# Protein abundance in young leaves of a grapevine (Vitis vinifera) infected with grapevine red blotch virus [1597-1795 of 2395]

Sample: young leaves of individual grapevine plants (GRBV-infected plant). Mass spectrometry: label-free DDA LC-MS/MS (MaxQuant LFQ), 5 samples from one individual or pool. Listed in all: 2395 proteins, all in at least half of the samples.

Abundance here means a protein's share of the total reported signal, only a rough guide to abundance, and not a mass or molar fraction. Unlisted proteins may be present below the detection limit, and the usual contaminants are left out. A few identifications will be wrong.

- VIT_10s0003g04540 Cationic amino acid transporter C-terminal domain-containing protein [F6HLW9]	16 ppm
- VIT_06s0004g01240 Peroxidase [F6GUE9]	16 ppm
- VIT_15s0046g03390 RCK N-terminal domain-containing protein [F6I6I5]	16 ppm
- VIT_11s0052g01380 Calmodulin-binding protein 60 B [D7SQ62]	16 ppm
- VIT_19s0090g01820 DUF21 domain-containing protein, chloroplastic [F6HER9]	16 ppm
- VIT_19s0015g00470 threonine--tRNA ligase [D7UAH0]	16 ppm
- VIT_16s0098g01230 Cytochrome b5 heme-binding domain-containing protein [E0CV99]	16 ppm
- VIT_00s0510g00010 UspA domain-containing protein [D7T5Q2]	16 ppm
- VIT_02s0025g00100 Beta-adaptin-like protein [D7TV41]	16 ppm
- VIT_11s0037g00210 Transmembrane 9 superfamily member [F6HYJ2]	16 ppm
- Oxc 2-hydroxyacyl-CoA lyase [F6HSN5]	16 ppm
- VIT_13s0019g05130 Carboxypeptidase [F6HNB7]	16 ppm
- VIT_04s0008g06320 Protein MEMO1 [D7SV17]	16 ppm
- VIT_03s0180g00020 Phosphatidylinositol 3,4,5-trisphosphate 3-phosphatase and protein-tyrosine-phosphatase PTEN2A [F6I5Z2]	16 ppm
- VIT_12s0035g02110 Glutathione transferase [F6HJY4]	16 ppm
- VIT_01s0127g00260 ATP citrate synthase [D7TDJ3]	16 ppm
- VIT_19s0177g00200 Phytocyanin domain-containing protein [D7T0B3]	16 ppm
- VIT_04s0023g00720 Uncharacterized protein [F6GX17]	16 ppm
- VIT_10s0003g05390 FAD-binding PCMH-type domain-containing protein [F6HM00]	16 ppm
- VIT_07s0031g00680 red chlorophyll catabolite reductase [D7SVY1]	16 ppm
- VIT_03s0088g00500 Aminoacyl-transfer RNA synthetases class-II family profile domain-containing protein [D7T3N6]	16 ppm
- VIT_13s0067g03300 Leucine aminopeptidase [F6HC66]	16 ppm
- VIT_13s0019g01260 3-oxo-5-alpha-steroid 4-dehydrogenase C-terminal domain-containing protein [A5BAZ7]	16 ppm
- VIT_12s0034g01180 Plastid lipid-associated protein/fibrillin conserved domain-containing protein [F6H915]	16 ppm
- VIT_06s0009g03170 Rhodanese-like/PpiC domain-containing protein 12, chloroplastic [D7T176]	16 ppm
- VIT_10s0003g04630 Serine/threonine-protein phosphatase 6 regulatory subunit 2 [D7TKH5]	16 ppm
- VIT_08s0040g01710 Phenylalanine ammonia-lyase [F6HR33]	15 ppm
- VITISV_022298 Glycosyltransferase [A5AZZ3]	15 ppm
- VIT_13s0156g00320 C3H1-type domain-containing protein [A5AP98]	15 ppm
- VIT_11s0016g02950 Profilin [D7TBE7]	15 ppm
- VIT_17s0000g05240 G3BP-like protein [D7SIK4]	15 ppm
- VIT_19s0014g01420 14-3-3 domain-containing protein [F6H2P0]	15 ppm
- VITISV_008490 Reverse transcriptase domain-containing protein [A5BLW1]	15 ppm
- VIT_14s0006g01790 Beta-glucosidase 44 [F6HSM0]	15 ppm
- VIT_08s0007g04520 Nicotinate N-methyltransferase 1 [F6HKE5]	15 ppm
- VIT_08s0007g04400 RNA helicase [F6HKF1]	15 ppm
- VIT_04s0008g05800 Tudor domain-containing protein [D7SUX3]	15 ppm
- VIT_15s0046g01210 Glycosyltransferase [F6I6A7]	15 ppm
- VIT_18s0001g06520 isoamylase [E0CRQ1]	15 ppm
- VIT_02s0025g03210 Transmembrane protein 120-like [D7TVW8]	15 ppm
- VIT_11s0016g01770 mitogen-activated protein kinase kinase [D7TCL2]	15 ppm
- VIT_11s0065g00170 SBP-type domain-containing protein [F6H9P0]	15 ppm
- VIT_16s0050g00080 Remorin [A5C962]	15 ppm
- VIT_18s0001g03850 30S ribosomal protein S13, chloroplastic [E0CRC2]	15 ppm
- VIT_01s0011g01900 GST C-terminal domain-containing protein [F6HFS2]	15 ppm
- VIT_07s0005g02270 non-specific serine/threonine protein kinase [D7U2Q6]	15 ppm
- VIT_07s0005g03980 RRM domain-containing protein [F6HZN8]	15 ppm
- VIT_13s0067g03060 tRNA-binding domain-containing protein [D7T4B9]	15 ppm
- VITISV_012544 Glycosyltransferase [A5C5V2]	15 ppm
- VIT_14s0081g00710 Rubisco accumulation factor 1.2, chloroplastic [F6HVH7]	15 ppm
- VIT_03s0088g00380 Tubulin alpha chain [F6HBQ3]	15 ppm
- VIT_02s0012g00580 Methyltransferase [F6HTC6]	15 ppm
- VIT_12s0035g01210 Cytochrome c domain-containing protein [D7TGR0]	15 ppm
- VIT_01s0011g02740 phosphoenolpyruvate carboxylase [F6HFQ3]	15 ppm
- VITISV_016566 NADH:ubiquinone reductase (non-electrogenic) [A5C820]	15 ppm
- VIT_12s0035g02090 non-specific serine/threonine protein kinase [F6HJY5]	15 ppm
- VIT_06s0004g03540 Mitogen-activated protein kinase [F6GTW7]	15 ppm
- VIT_01s0011g05300 Uncharacterized protein [F6HFG1]	15 ppm
- VIT_11s0149g00030 Transmembrane 9 superfamily member [F6HCJ7]	15 ppm
- VIT_14s0030g01590 Rubredoxin [F6HTU5]	15 ppm
- VIT_08s0007g05490 Pyruvate kinase [F6HLQ8]	15 ppm
- VIT_06s0004g00610 Rieske domain-containing protein [F6GUK7]	15 ppm
- VITISV_018854 Prohibitin [A5BVI0]	15 ppm
- VIT_14s0128g00380 Protein YIPF [D7U1Z7]	15 ppm
- VIT_06s0004g06920 CBM20 domain-containing protein [D7SJU7]	14 ppm
- VIT_02s0154g00100 transaldolase [D7TN13]	14 ppm
- ltm1 dolichyl-diphosphooligosaccharide--protein glycotransferase [D7TBI1]	14 ppm
- VITISV_018472 Secretory carrier-associated membrane protein [A5BBH9]	14 ppm
- VIT_18s0001g13920 Methyltransferase type 11 domain-containing protein [F6H070]	14 ppm
- VIT_05s0077g01270 Acetate/butyrate--CoA ligase AAE7, peroxisomal [F6H739]	14 ppm
- VIT_03s0038g04510 AAA+ ATPase domain-containing protein [F6I0M1]	14 ppm
- VIT_04s0008g02720 Uncharacterized protein [D7SU41]	14 ppm
- VIT_06s0004g02910 RuvB-like helicase [D7SKY0]	14 ppm
- VIT_08s0217g00030 RanBD1 domain-containing protein [D7SRG8]	14 ppm
- VIT_13s0067g02640 Alpha-galactosidase [D7T4E7]	14 ppm
- VIT_08s0007g06710 Activator of 90 kDa heat shock protein ATPase-like 1 [F6HLH5]	14 ppm
- VIT_05s0062g00220 Protein TIC 22-like, chloroplastic [F6I4C7]	14 ppm
- Trxh5 Thioredoxin domain-containing protein [A5ANU2]	14 ppm
- PMT5 Polyol transporter 1 [E3VWW4]	14 ppm
- VITISV_042367 Peptide-methionine (R)-S-oxide reductase [A5BF60]	14 ppm
- VIT_09s0018g01940 Pyruvate dehydrogenase E1 component subunit alpha [A5B2Z7]	14 ppm
- VIT_03s0038g04350 Uncharacterized protein [D7U4M5]	14 ppm
- VIT_06s0004g04430 E2 ubiquitin-conjugating enzyme [F6GV29]	14 ppm
- VIT_00s1547g00010 Photosynthetic NDH subunit of subcomplex B 4, chloroplastic [D6CH18]	14 ppm
- VIT_16s0039g02180 NADH dehydrogenase [ubiquinone] 1 alpha subcomplex subunit 12 [D7T7R0]	14 ppm
- VIT_17s0000g10260 ABC1 atypical kinase-like domain-containing protein [D7SHA4]	14 ppm
- PDS1 Uncharacterized protein [D7TZI5]	14 ppm
- VIT_16s0039g02220 Importin N-terminal domain-containing protein [A5BVQ5]	14 ppm
- VIT_02s0025g02160 ABC transporter domain-containing protein [D7TVM3]	14 ppm
- VIT_03s0063g00010 Leucine-rich repeat extensin-like protein 3 [F6HQ84]	14 ppm
- VIT_13s0019g00550 ADF-H domain-containing protein [F6HN87]	14 ppm
- VIT_08s0056g01270 Peptidase M50 domain-containing protein [D7TL44]	14 ppm
- VIT_02s0025g03410 UDP-N-acetylmuramoyl-L-alanyl-D-glutamate--2,6-diaminopimelate ligase MurE homolog, chloroplastic [F6HUC1]	14 ppm
- VIT_13s0019g01240 Actin-1 [A5BXV1]	14 ppm
- VITISV_002662 DNA/RNA-binding protein Alba-like domain-containing protein [A5AQI6]	14 ppm
- VIT_09s0002g00810 (S)-2-hydroxy-acid oxidase [D7TZN7]	14 ppm
- VIT_07s0005g01100 Importin subunit alpha [A5ARC5]	14 ppm
- VIT_08s0058g00540 Protein kinase domain-containing protein [F6GXT3]	14 ppm
- VIT_09s0002g05790 Serine-threonine kinase receptor-associated protein [D7U0U7]	14 ppm
- VIT_02s0025g03380 Short-chain dehydrogenase TIC 32, chloroplastic [D7TVY3]	14 ppm
- VIT_05s0094g01160 Enoyl reductase (ER) domain-containing protein [A5BNR6]	14 ppm
- Aox2 Ubiquinol oxidase [B2CKL9]	14 ppm
- rpoB DNA-directed RNA polymerase subunit beta [Q0ZJ28]	14 ppm
- VIT_07s0151g00200 Enoyl reductase (ER) domain-containing protein [F6HWJ0]	14 ppm
- VIT_19s0090g01610 C2 domain-containing protein [F6HEM4]	14 ppm
- VITISV_039692 Importin N-terminal domain-containing protein [A5BYX5]	14 ppm
- VIT_05s0062g00640 Glycosyltransferase [F6I4F4]	14 ppm
- VITISV_015453 RuvB-like helicase [A5B5X9]	14 ppm
- VIT_08s0040g00470 Calmodulin [A5B473]	14 ppm
- VIT_03s0091g00230 Uncharacterized protein [A5BB38]	14 ppm
- VITISV_014852 UBA domain-containing protein [A5AYA9]	14 ppm
- Q9S944 Vacuolar invertase 1, GIN1	14 ppm
- VIT_13s0019g05290 Acyl-CoA-binding domain-containing protein [D7TM16]	13 ppm
- VIT_07s0005g01220 DnaJ protein ERDJ3B [A5BIW0]	13 ppm
- VITISV_007322 Uncharacterized protein [A5AM41]	13 ppm
- VIT_19s0014g02770 RING-type E3 ubiquitin transferase [F6H249]	13 ppm
- VIT_00s0283g00030 Calnexin-like 1 [F6HWL2]	13 ppm
- VIT_17s0000g01720 Nucleolar protein 56 [F6GST1]	13 ppm
- VIT_13s0019g03680 Ureidoglycolate hydrolase [D7TME6]	13 ppm
- VIT_04s0023g03170 GDP-mannose 4,6-dehydratase [F6GWP0]	13 ppm
- VIT_01s0011g04910 Carboxypeptidase [F6HFI0]	13 ppm
- VIT_18s0001g00090 Uncharacterized protein [F6H0B1]	13 ppm
- VIT_14s0068g02110 Sulfite oxidase [A5BE40]	13 ppm
- VIT_09s0002g01760 RNA helicase [F6HXZ5]	13 ppm
- VIT_13s0067g03470 glutathione transferase [D7T492]	13 ppm
- VIT_17s0000g08520 Pantothenate kinase 2 [F6GSM7]	13 ppm
- VITISV_021049 Fungal lipase-like domain-containing protein [A5AX56]	13 ppm
- VIT_03s0038g00140 Glycosyltransferase 61 catalytic domain-containing protein [F6I1T6]	13 ppm
- VIT_17s0000g04630 phenylalanine--tRNA ligase [D7SIR4]	13 ppm
- VITISV_026358 Molybdopterin biosynthesis protein CNX1 [A5BE21]	13 ppm
- VIT_02s0025g03430 GMP synthase [glutamine-hydrolyzing] [F6HUC3]	13 ppm
- VIT_08s0007g06230 Outer envelope pore protein 16-3, chloroplastic/mitochondrial [F6HLK8]	13 ppm
- VIT_14s0030g01910 PITH domain-containing protein [D7TUL3]	13 ppm
- VIT_07s0031g01230 Ribosomal protein eL8/eL30/eS12/Gadd45 domain-containing protein [D7SW25]	13 ppm
- VIT_08s0105g00430 Omega-3 fatty acid desaturase, chloroplastic [F6H6T8]	13 ppm
- VIT_00s1206g00010 Peptidase A1 domain-containing protein [F6I7L9]	13 ppm
- VIT_13s0074g00150 Dihydrolipoamide acetyltransferase component of pyruvate dehydrogenase complex [F6I5U2]	13 ppm
- VIT_15s0021g01850 Peptidylprolyl isomerase [F6GV93]	13 ppm
- VIT_08s0040g02630 Large ribosomal subunit protein uL23 N-terminal domain-containing protein [F6HQY1]	13 ppm
- VIT_05s0077g01230 small monomeric GTPase [F6H737]	13 ppm
- VITISV_044164 Chlorophyllase [A5B3M9]	13 ppm
- VIT_08s0007g00060 5-oxoprolinase [F6HLE2]	13 ppm
- VIT_12s0034g00080 Glycosyltransferase [F6H995]	13 ppm
- VIT_19s0085g01150 Isocitrate dehydrogenase [D7T0Z7]	13 ppm
- VIT_06s0080g00560 N-carbamoylputrescine amidase [D7TCT6]	13 ppm
- SAND Vacuolar fusion protein MON1 homolog [D7SKY8]	13 ppm
- VIT_02s0154g00140 beta-ketoacyl-[acyl-carrier-protein] synthase III [D7TN17]	13 ppm
- VIT_00s0357g00020 3-hydroxyacyl-[acyl-carrier-protein] dehydratase [D7TRA9]	13 ppm
- VIT_06s0004g04280 ADF-H domain-containing protein [F6GV37]	13 ppm
- VIT_15s0021g01430 glycine--tRNA ligase [F6GVB3]	13 ppm
- VITISV_006813 Clp R domain-containing protein [A5B483]	13 ppm
- VIT_06s0004g07360 Protein phosphatase [D7SJQ3]	13 ppm
- VIT_10s0003g04970 N-acetyl-D-glucosamine kinase [D7TKK1]	13 ppm
- VIT_03s0038g00750 Ubiquitin fusion degradation protein 1-like [D7U5G4]	13 ppm
- VIT_07s0005g01770 RNA helicase [A5ADC4]	13 ppm
- VIT_14s0060g01510 Importin subunit alpha [D7UA03]	13 ppm
- VIT_13s0175g00050 SHSP domain-containing protein [D7UDS4]	13 ppm
- VITISV_027349 Uncharacterized protein [A5AXF8]	13 ppm
- VIT_04s0008g05650 Vesicle-associated membrane protein 711 [D7SUW1]	13 ppm
- VIT_16s0050g01110 Polygalacturonase [F6H6C6]	13 ppm
- VIT_01s0010g02670 3-oxoacyl-[acyl-carrier-protein] reductase [D7TAP7]	13 ppm
- VIT_12s0142g00190 Uncharacterized protein [D7TMN2]	13 ppm
- VIT_06s0004g05960 Maternal effect embryo arrest 59 [D7SK38]	13 ppm
- VIT_17s0000g05350 Cupin type-1 domain-containing protein [A5C7N5]	13 ppm
- VIT_01s0011g01520 2,4-dienoyl-CoA reductase [(3E)-enoyl-CoA-producing] [A5AHN8]	13 ppm
- VITISV_016640 Uncharacterized protein [A5C376]	13 ppm
- VIT_08s0007g05370 Strictosidine synthase conserved region domain-containing protein [F6HK98]	13 ppm
- VIT_06s0004g02890 Protein disulfide-isomerase [F6GU04]	13 ppm
- VIT_02s0025g04310 Thaumatin-like protein [F6HUG9]	12 ppm
- Tl1 Putative thaumatin-like protein [Q9M4G6]	12 ppm
- VITISV_018882 60S ribosomal protein L13 [A5CB91]	12 ppm
- VITISV_023568 Glycerol-3-phosphate dehydrogenase [A5C9F4]	12 ppm
- VIT_06s0004g01360 Selenoprotein O [F6GUD9]	12 ppm
- VIT_09s0054g00720 Uncharacterized protein [D7SS20]	12 ppm
- VIT_06s0061g00450 4-coumarate--CoA ligase-like 7 [F6GW98]	12 ppm
- VITISV_011421 Protein-ribulosamine 3-kinase, chloroplastic [A5BB63]	12 ppm
- VIT_14s0030g02170 EF-hand domain-containing protein [A5ALV6]	12 ppm
- VIT_16s0098g00290 glutamate synthase (NADH) [E0CVI4]	12 ppm
- VITISV_008657 Uncharacterized protein [A5BTD9]	12 ppm
- VIT_06s0004g05480 Eukaryotic translation initiation factor 3 subunit G [F6GUX9]	12 ppm
- VIT_02s0025g00640 Reticulon-like protein [D7TV84]	12 ppm
- VIT_06s0004g01480 Lipoxygenase [F6GUA6]	12 ppm
- VITISV_032133 SEC1 family transport protein SLY1 [A5BHU2]	12 ppm
- VITISV_013832 DUF538 domain-containing protein [A5C9A4]	12 ppm
- VIT_05s0077g01840 Ribosomal protein L19 [D7SYA1]	12 ppm
- VIT_09s0002g02100 RNA helicase [F6HY13]	12 ppm
- VIT_01s0011g05280 Transmembrane protein 214-A [F6HFG2]	12 ppm
- VIT_11s0065g00940 CpSecY [F6H9M6]	12 ppm
- VIT_00s0586g00020 Trafficking protein particle complex subunit 13 [D7UE86]	12 ppm
- VITISV_004401 Adenylosuccinate lyase [A5BMJ0]	12 ppm
- VIT_13s0067g00210 Import inner membrane translocase subunit [F6HC08]	12 ppm
- VIT_10s0116g00550 Dolichyl-diphosphooligosaccharide--protein glycosyltransferase subunit 3B [A5B513]	12 ppm
- VIT_01s0011g00240 Carbohydrate kinase PfkB domain-containing protein [D7T9Y5]	12 ppm
- VIT_05s0029g00020 60S ribosomal protein L13a-4 [A5BL45]	12 ppm
- VIT_14s0081g00240 phosphoribosylaminoimidazole carboxylase [F6HVK5]	12 ppm
- VIT_05s0020g01830 CASP-like protein 1D1 [A7NW79]	12 ppm
- VIT_18s0001g04770 SAP domain-containing protein [E0CRG0]	12 ppm
- gdhB Glutamate dehydrogenase [Q1HDV6]	12 ppm
- VIT_14s0068g02160 30S ribosomal protein S21, chloroplastic [F6H3Y8]	12 ppm